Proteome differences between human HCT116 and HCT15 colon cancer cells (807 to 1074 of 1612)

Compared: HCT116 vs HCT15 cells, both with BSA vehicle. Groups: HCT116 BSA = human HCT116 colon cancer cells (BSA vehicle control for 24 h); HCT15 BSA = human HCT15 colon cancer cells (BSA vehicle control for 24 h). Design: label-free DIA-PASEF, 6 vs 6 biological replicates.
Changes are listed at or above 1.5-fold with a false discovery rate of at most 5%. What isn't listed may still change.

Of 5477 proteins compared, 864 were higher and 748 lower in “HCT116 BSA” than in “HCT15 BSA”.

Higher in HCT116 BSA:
Symbol	Description	Fold	Replicates agreeing
NT5C2	Cytosolic purine 5'-nucleotidase	1.9-fold	6/6
CDK5	Cyclin-dependent kinase 5	1.9-fold	6/6
MYH10	Myosin-10	1.9-fold	6/6
IL18	Interleukin-18	1.9-fold	6/6
ADSS2	Adenylosuccinate synthetase isozyme 2	1.9-fold	6/6
USP34	Ubiquitin carboxyl-terminal hydrolase 34	1.9-fold	6/6
MRPL17	Large ribosomal subunit protein bL17m	1.9-fold	6/6
VRK3	Serine/threonine-protein kinase VRK3	1.9-fold	6/6
MTERF3	Transcription termination factor 3, mitochondrial	1.9-fold	6/6
ACAD8	Isobutyryl-CoA dehydrogenase, mitochondrial	1.9-fold	6/6
TMEM63B	Mechanosensitive cation channel TMEM63B	1.9-fold	5/6
TRIM25	E3 ubiquitin/ISG15 ligase TRIM25	1.9-fold	6/6
AP3S1	AP-3 complex subunit sigma-1	1.9-fold	6/6
TOM1	Target of Myb1 membrane trafficking protein	1.9-fold	6/6
IKBKG	NF-kappa-B essential modulator	1.9-fold	6/6
PFKP	ATP-dependent 6-phosphofructokinase, platelet type	1.9-fold	6/6
RIPK2	Receptor-interacting serine/threonine-protein kinase 2	1.9-fold	6/6
AATF	Protein AATF	1.9-fold	6/6
RPA3	Replication protein A 14 kDa subunit	1.9-fold	6/6
BIRC3	Baculoviral IAP repeat-containing protein 3	1.9-fold	5/5
DDX10	Probable ATP-dependent RNA helicase DDX10	1.9-fold	6/6
BAIAP2	BAR/IMD domain-containing adapter protein 2	1.9-fold	6/6
TCEA1	Transcription elongation factor A protein 1	1.9-fold	6/6
PRKAR1A	cAMP-dependent protein kinase type I-alpha regulatory subunit	1.9-fold	6/6
SPIN1	Spindlin-1	1.9-fold	6/6
MEF2D	Myocyte-specific enhancer factor 2D	1.9-fold	6/6
ERAL1	GTPase Era, mitochondrial	1.9-fold	6/6
RAI14	Ankycorbin	1.9-fold	6/6
SELENON	Selenoprotein N	1.9-fold	6/6
MET	Hepatocyte growth factor receptor	1.9-fold	6/6
GALNS	N-acetylgalactosamine-6-sulfatase	1.9-fold	6/6
PPME1	Protein phosphatase methylesterase 1	1.9-fold	6/6
ALKBH1	Nucleic acid dioxygenase ALKBH1	1.9-fold	6/6
ZBTB21	Zinc finger and BTB domain-containing protein 21	1.9-fold	6/6
PDPR	Pyruvate dehydrogenase phosphatase regulatory subunit, mitochondrial	1.9-fold	6/6
GPCPD1	Glycerophosphocholine phosphodiesterase GPCPD1	1.9-fold	6/6
MRPS21	Small ribosomal subunit protein bS21m	1.9-fold	6/6
CHMP1A	Charged multivesicular body protein 1a	1.9-fold	6/6
RPUSD3	Mitochondrial mRNA pseudouridine synthase RPUSD3	1.9-fold	6/6
PACSIN3	Protein kinase C and casein kinase substrate in neurons protein 3	1.9-fold	6/6
SEL1L	Protein sel-1 homolog 1	1.9-fold	6/6
SCD	Stearoyl-CoA desaturase	1.9-fold	6/6
MRPL51	Large ribosomal subunit protein mL51	1.9-fold	6/6
PRDX5	Peroxiredoxin-5, mitochondrial	1.9-fold	6/6
ADH5	Alcohol dehydrogenase class-3	1.9-fold	6/6
MRPS7	Small ribosomal subunit protein uS7m	1.9-fold	6/6
ADNP	Activity-dependent neuroprotector homeobox protein	1.9-fold	6/6
WDR44	WD repeat-containing protein 44	1.9-fold	6/6
ERF	ETS domain-containing transcription factor ERF	1.9-fold	6/6
VIPAS39	Spermatogenesis-defective protein 39 homolog	1.8-fold	6/6
CCDC25	Coiled-coil domain-containing protein 25	1.8-fold	6/6
RDH13	Retinol dehydrogenase 13	1.8-fold	6/6
RBM24/RBM38	RNA-binding protein 24	1.8-fold	3/3
TRAF7	E3 ubiquitin-protein ligase TRAF7	1.8-fold	5/5
GDI1	Rab GDP dissociation inhibitor alpha	1.8-fold	6/6
ELMO3	Engulfment and cell motility protein 3	1.8-fold	6/6
MAD2L2	Mitotic spindle assembly checkpoint protein MAD2B	1.8-fold	6/6
MT-CO2	Cytochrome c oxidase subunit 2	1.8-fold	6/6
RAB13	Ras-related protein Rab-13	1.8-fold	6/6
NEIL2	Endonuclease 8-like 2	1.8-fold	6/6
GTF2F1	General transcription factor IIF subunit 1	1.8-fold	6/6
SF3B4	Splicing factor 3B subunit 4	1.8-fold	6/6
NMT2	Glycylpeptide N-tetradecanoyltransferase 2	1.8-fold	6/6
AARS1	Alanine--tRNA ligase, cytoplasmic	1.8-fold	6/6
PTPN6	Tyrosine-protein phosphatase non-receptor type 6	1.8-fold	6/6
STK10	Serine/threonine-protein kinase 10	1.8-fold	6/6
SERPINB6	Serpin B6	1.8-fold	6/6
PDK2	[Pyruvate dehydrogenase (acetyl-transferring)] kinase isozyme 2, mitochondrial	1.8-fold	5/5
PYCR2	Pyrroline-5-carboxylate reductase 2	1.8-fold	6/6
TBL3	Transducin beta-like protein 3	1.8-fold	6/6
ACOT11	Acyl-coenzyme A thioesterase 11	1.8-fold	6/6
DPY19L1	Protein C-mannosyl-transferase DPY19L1	1.8-fold	6/6
ANKRD50	Ankyrin repeat domain-containing protein 50	1.8-fold	5/5
HDGF	Hepatoma-derived growth factor	1.8-fold	6/6
PHKB	Phosphorylase b kinase regulatory subunit beta	1.8-fold	6/6
CREBBP	CREB-binding protein	1.8-fold	6/6
FAM118A	Protein FAM118A	1.8-fold	6/6
LLPH	Protein LLP homolog	1.8-fold	6/6
SH3PXD2B	SH3 and PX domain-containing protein 2B	1.8-fold	6/6
PAAT	ATPase PAAT	1.8-fold	6/6
ASB3	Ankyrin repeat and SOCS box protein 3	1.8-fold	5/5
POLE	DNA polymerase epsilon catalytic subunit A	1.8-fold	6/6
AGPAT2	1-acyl-sn-glycerol-3-phosphate acyltransferase beta	1.8-fold	6/6
L2HGDH	L-2-hydroxyglutarate dehydrogenase, mitochondrial	1.8-fold	6/6
CKMT1A	Creatine kinase U-type, mitochondrial	1.8-fold	6/6
MALSU1	Mitochondrial assembly of ribosomal large subunit protein 1	1.8-fold	6/6
PEX16	Peroxisomal membrane protein PEX16	1.8-fold	3/3
KIN	DNA/RNA-binding protein KIN17	1.8-fold	6/6
RFK	Riboflavin kinase	1.8-fold	6/6
TFB2M	Dimethyladenosine transferase 2, mitochondrial	1.8-fold	6/6
CCDC137	Coiled-coil domain-containing protein 137	1.8-fold	6/6
ELP5	Elongator complex protein 5	1.8-fold	6/6
S100A16	Protein S100-A16	1.8-fold	6/6
PLCD3	1-phosphatidylinositol 4,5-bisphosphate phosphodiesterase delta-3	1.8-fold	6/6
FTSJ1	tRNA (cytidine(32)/guanosine(34)-2'-O)-methyltransferase	1.8-fold	6/6
FSAF1	40S small subunit processome assembly factor 1	1.8-fold	5/5
THUMPD3	tRNA (guanine(6)-N(2))-methyltransferase THUMP3	1.8-fold	6/6
UTP25	U3 small nucleolar RNA-associated protein 25 homolog	1.8-fold	6/6
OSBPL8	Oxysterol-binding protein-related protein 8	1.8-fold	6/6
MRPL27	Large ribosomal subunit protein bL27m	1.8-fold	6/6
NIBAN1	Protein Niban 1	1.8-fold	3/3
TES	Testin	1.8-fold	6/6
MINK1	Misshapen-like kinase 1	1.8-fold	5/5
RRP9	U3 small nucleolar RNA-interacting protein 2	1.8-fold	6/6
ATP6V1C1	V-type proton ATPase subunit C 1	1.8-fold	6/6
PIP4K2A	Phosphatidylinositol 5-phosphate 4-kinase type-2 alpha	1.8-fold	6/6
MRPL12	Large ribosomal subunit protein bL12m	1.8-fold	6/6
SIAE	Sialate O-acetylesterase	1.8-fold	6/6
ANXA4	Annexin A4	1.8-fold	6/6
LPCAT3	Lysophospholipid acyltransferase 5	1.8-fold	6/6
RTN4	Reticulon-4	1.8-fold	6/6
TRPC4AP	Short transient receptor potential channel 4-associated protein	1.8-fold	6/6
IGF2BP2	Insulin-like growth factor 2 mRNA-binding protein 2	1.8-fold	6/6
JPT1	Jupiter microtubule associated homolog 1	1.8-fold	5/6
GALNT1	Polypeptide N-acetylgalactosaminyltransferase 1	1.8-fold	6/6
NDUFB9	NADH dehydrogenase [ubiquinone] 1 beta subcomplex subunit 9	1.8-fold	6/6
IMP3	U3 small nucleolar ribonucleoprotein protein IMP3	1.8-fold	5/6
LRSAM1	E3 ubiquitin-protein ligase LRSAM1	1.8-fold	6/6
TRIO	Triple functional domain protein	1.8-fold	6/6
KLHDC4	Kelch domain-containing protein 4	1.8-fold	6/6
PLPBP	Pyridoxal phosphate homeostasis protein	1.8-fold	6/6
PDCD2	Programmed cell death protein 2	1.8-fold	6/6
THEM4	Acyl-coenzyme A thioesterase THEM4	1.8-fold	6/6
RASA1	Ras GTPase-activating protein 1	1.8-fold	6/6
MRPS10	Small ribosomal subunit protein uS10m	1.8-fold	4/4
FCF1	rRNA-processing protein FCF1 homolog	1.8-fold	5/6
NDUFB5	NADH dehydrogenase [ubiquinone] 1 beta subcomplex subunit 5, mitochondrial	1.8-fold	6/6
SUMF2	Inactive C-alpha-formylglycine-generating enzyme 2	1.8-fold	6/6
GSN	Gelsolin	1.8-fold	6/6
CCDC59	Thyroid transcription factor 1-associated protein 26	1.8-fold	6/6
MRM1	rRNA methyltransferase 1, mitochondrial	1.8-fold	6/6
RBBP4	Histone-binding protein RBBP4	1.8-fold	6/6
CKS2	Cyclin-dependent kinases regulatory subunit 2	1.8-fold	4/5
PKN1	Serine/threonine-protein kinase N1	1.8-fold	6/6

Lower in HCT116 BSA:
Gene name	Description	Fold	Replicates agreeing
JAK1	Tyrosine-protein kinase JAK1	1.9-fold	6/6
CNN3	Calponin-3	1.9-fold	6/6
CHID1	Chitinase domain-containing protein 1	1.9-fold	6/6
HEXA	Beta-hexosaminidase subunit alpha	1.9-fold	6/6
TNFRSF10A	Tumor necrosis factor receptor superfamily member 10A	1.9-fold	6/6
MACO1	Macoilin	1.9-fold	4/4
MLKL	Mixed lineage kinase domain-like protein	1.9-fold	6/6
SBNO1	Protein strawberry notch homolog 1	1.9-fold	6/6
NDUFAF7	Protein arginine methyltransferase NDUFAF7, mitochondrial	1.9-fold	6/6
XXYLT1	Xyloside xylosyltransferase 1	1.9-fold	6/6
LRRC40	Leucine-rich repeat-containing protein 40	1.9-fold	6/6
PM20D2	Xaa-Arg dipeptidase	1.9-fold	6/6
RMDN3	Regulator of microtubule dynamics protein 3	1.9-fold	6/6
EPDR1	Mammalian ependymin-related protein 1	1.9-fold	5/5
PURA	Transcriptional activator protein Pur-alpha	1.9-fold	6/6
TEX10	Testis-expressed protein 10	1.9-fold	6/6
TMF1	TATA element modulatory factor	1.9-fold	6/6
AASS	Alpha-aminoadipic semialdehyde synthase, mitochondrial	1.9-fold	5/5
TAX1BP1	Tax1-binding protein 1	1.9-fold	5/5
ADI1	Acireductone dioxygenase	1.9-fold	6/6
SPRYD4	SPRY domain-containing protein 4	1.9-fold	6/6
PPIB	Peptidyl-prolyl cis-trans isomerase B	1.9-fold	6/6
CUL5	Cullin-5	1.9-fold	6/6
PELP1	Proline-, glutamic acid- and leucine-rich protein 1	1.9-fold	6/6
BCKDHA	2-oxoisovalerate dehydrogenase subunit alpha, mitochondrial	1.9-fold	6/6
PHACTR4	Phosphatase and actin regulator 4	1.9-fold	6/6
TXNRD1	Thioredoxin reductase 1, cytoplasmic	1.9-fold	6/6
NAB2	NGFI-A-binding protein 2	1.9-fold	6/6
ARHGEF16	Rho guanine nucleotide exchange factor 16	1.9-fold	6/6
PRRC2B	Protein PRRC2B	1.9-fold	6/6
NR2F2	COUP transcription factor 2	1.9-fold	6/6
DCAF5	DDB1- and CUL4-associated factor 5	1.9-fold	2/2
TRIP13	Pachytene checkpoint protein 2 homolog	1.9-fold	6/6
ESRP2	Epithelial splicing regulatory protein 2	1.9-fold	6/6
STUB1	E3 ubiquitin-protein ligase CHIP	1.9-fold	6/6
KLHL22	Kelch-like protein 22	1.8-fold	5/5
NUDT16	U8 snoRNA-decapping enzyme	1.8-fold	6/6
OGDH	2-oxoglutarate dehydrogenase complex component E1	1.8-fold	6/6
UFC1	Ubiquitin-fold modifier-conjugating enzyme 1	1.8-fold	6/6
DNAJC3	DnaJ homolog subfamily C member 3	1.8-fold	6/6
ARMT1	Damage-control phosphatase ARMT1	1.8-fold	6/6
ISG20L2	Interferon-stimulated 20 kDa exonuclease-like 2	1.8-fold	4/4
MEAK7	MTOR-associated protein MEAK7	1.8-fold	6/6
CPVL	Probable serine carboxypeptidase CPVL	1.8-fold	6/6
IVNS1ABP	Influenza virus NS1A-binding protein	1.8-fold	6/6
PANK4	4'-phosphopantetheine phosphatase	1.8-fold	6/6
TM9SF3	Transmembrane 9 superfamily member 3	1.8-fold	6/6
SEC24C	Protein transport protein Sec24C	1.8-fold	6/6
PODXL	Podocalyxin	1.8-fold	6/6
UBIAD1	UbiA prenyltransferase domain-containing protein 1	1.8-fold	6/6
HIP1	Huntingtin-interacting protein 1	1.8-fold	6/6
BRD4	Bromodomain-containing protein 4	1.8-fold	6/6
WASHC2A	WASH complex subunit 2A	1.8-fold	6/6
NQO1	NAD(P)H dehydrogenase [quinone] 1	1.8-fold	6/6
MORC2	ATPase MORC2	1.8-fold	6/6
SEC24D	Protein transport protein Sec24D	1.8-fold	6/6
HMOX2	Heme oxygenase 2	1.8-fold	6/6
SKI	Ski oncogene	1.8-fold	6/6
PEX1	Peroxisomal ATPase PEX1	1.8-fold	6/6
HSD17B12	Very-long-chain 3-oxoacyl-CoA reductase	1.8-fold	6/6
POGK	Pogo transposable element with KRAB domain	1.8-fold	6/6
GMEB2	Glucocorticoid modulatory element-binding protein 2	1.8-fold	4/4
NCAPD3	Condensin-2 complex subunit D3	1.8-fold	6/6
GFPT1	Glutamine--fructose-6-phosphate aminotransferase [isomerizing] 1	1.8-fold	6/6
MTR	Methionine synthase	1.8-fold	6/6
TMX2	Thioredoxin-related transmembrane protein 2	1.8-fold	6/6
MAN2B1	Lysosomal alpha-mannosidase	1.8-fold	6/6
HUWE1	E3 ubiquitin-protein ligase HUWE1	1.8-fold	6/6
TSC1	Hamartin	1.8-fold	4/4
NAGA	Alpha-N-acetylgalactosaminidase	1.8-fold	6/6
IPO7	Importin-7	1.8-fold	6/6
WASH3P/WASH2P	Putative WAS protein family homolog 3	1.8-fold	6/6
NEO1	Neogenin	1.8-fold	5/6
ACTL6A	Actin-like protein 6A	1.8-fold	6/6
UTRN	Utrophin	1.8-fold	6/6
PHF10	PHD finger protein 10	1.8-fold	3/3
MGMT	Methylated-DNA--protein-cysteine methyltransferase	1.8-fold	4/4
ABCC4	ATP-binding cassette sub-family C member 4	1.8-fold	6/6
SHMT1	Serine hydroxymethyltransferase, cytosolic	1.8-fold	6/6
SLC12A9	Solute carrier family 12 member 9	1.8-fold	2/2
PNPLA2	Patatin-like phospholipase domain-containing protein 2	1.8-fold	5/5
NRDE2	Nuclear exosome regulator NRDE2	1.8-fold	2/2
TXLNA	Alpha-taxilin	1.8-fold	6/6
TRIM24	Transcription intermediary factor 1-alpha	1.8-fold	6/6
HMGCR	3-hydroxy-3-methylglutaryl-coenzyme A reductase	1.8-fold	4/4
MTMR9	Myotubularin-related protein 9	1.8-fold	6/6
USP28	Ubiquitin carboxyl-terminal hydrolase 28	1.8-fold	4/5
ZCCHC3	Zinc finger CCHC domain-containing protein 3	1.8-fold	6/6
RPAP2	Putative RNA polymerase II subunit B1 CTD phosphatase RPAP2	1.7-fold	6/6
PI4K2B	Phosphatidylinositol 4-kinase type 2-beta	1.7-fold	5/5
TXNDC15	Thioredoxin domain-containing protein 15	1.7-fold	6/6
CKAP4	Cytoskeleton-associated protein 4	1.7-fold	6/6
LDLRAP1	Low density lipoprotein receptor adapter protein 1	1.7-fold	6/6
PTDSS1	Phosphatidylserine synthase 1	1.7-fold	6/6
ABCF1	ATP-binding cassette sub-family F member 1	1.7-fold	6/6
SEC23B	Protein transport protein Sec23B	1.7-fold	6/6
MTMR6	Phosphatidylinositol-3,5-bisphosphate 3-phosphatase MTMR6	1.7-fold	6/6
ELOA	Elongin-A	1.7-fold	5/5
CRELD2	Protein disulfide isomerase CRELD2	1.7-fold	5/5
RNASEH2A	Ribonuclease H2 subunit A	1.7-fold	6/6
PPP2R2A	Serine/threonine-protein phosphatase 2A 55 kDa regulatory subunit B alpha isoform	1.7-fold	6/6
PEPD	Xaa-Pro dipeptidase	1.7-fold	6/6
CGN	Cingulin	1.7-fold	6/6
RBM27	RNA-binding protein 27	1.7-fold	6/6
SYNJ2BP	Synaptojanin-2-binding protein	1.7-fold	6/6
HACD3	Very-long-chain (3R)-3-hydroxyacyl-CoA dehydratase 3	1.7-fold	6/6
LACTB	Serine beta-lactamase-like protein LACTB, mitochondrial	1.7-fold	6/6
CTNNB1	Catenin beta-1	1.7-fold	6/6
HSDL2	Hydroxysteroid dehydrogenase-like protein 2	1.7-fold	6/6
ATP11B	Phospholipid-transporting ATPase IF	1.7-fold	5/5
SLK	STE20-like serine/threonine-protein kinase	1.7-fold	6/6
CAMSAP3	Calmodulin-regulated spectrin-associated protein 3	1.7-fold	6/6
ORMDL2	ORM1-like protein 2	1.7-fold	6/6
TST	Thiosulfate sulfurtransferase	1.7-fold	6/6
LYSMD2	LysM and putative peptidoglycan-binding domain-containing protein 2	1.7-fold	5/5
PLOD3	Multifunctional procollagen lysine hydroxylase and glycosyltransferase LH3	1.7-fold	6/6
PPT1	Palmitoyl-protein thioesterase 1	1.7-fold	6/6
FKBP15	FK506-binding protein 15	1.7-fold	6/6
RPS6KA1	Ribosomal protein S6 kinase alpha-1	1.7-fold	6/6
TLCD4	TLC domain-containing protein 4	1.7-fold	6/6
HSD17B7	3-keto-steroid reductase/17-beta-hydroxysteroid dehydrogenase 7	1.7-fold	6/6
CNNM4	Metal transporter CNNM4	1.7-fold	6/6
CUX1	Homeobox protein cut-like 1	1.7-fold	6/6
DNAJC10	DnaJ homolog subfamily C member 10	1.7-fold	6/6
TPM4	Tropomyosin alpha-4 chain	1.7-fold	6/6
HOOK1	Protein Hook homolog 1	1.7-fold	6/6
PALD1	Paladin	1.7-fold	6/6
BLVRA	Biliverdin reductase A	1.7-fold	6/6
ACY1	Aminoacylase-1	1.7-fold	6/6
SLC33A1	Acetyl-coenzyme A transporter 1	1.7-fold	6/6
DUT	Deoxyuridine 5'-triphosphate nucleotidohydrolase, mitochondrial	1.7-fold	6/6
MTARC1	Mitochondrial amidoxime-reducing component 1	1.7-fold	6/6
SERPINH1	Serpin H1	1.7-fold	6/6
TJP1	Tight junction protein 1	1.7-fold	6/6